Title: Itgb8 (Integrin beta) in Mesocricetus auratus [A0A1U8CLJ9]

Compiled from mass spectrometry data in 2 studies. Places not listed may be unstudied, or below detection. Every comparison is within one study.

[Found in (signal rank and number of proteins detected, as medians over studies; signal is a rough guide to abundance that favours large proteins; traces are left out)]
  inferior colliculus — rank 2400 of 5000 (1 study)
  BHK-21 cells — rank 4500 of 7000 (1 study)

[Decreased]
  4 °C cold exposure vs 37 °C — hamster BHK-21 fibroblast cells — 1.3× (n=4)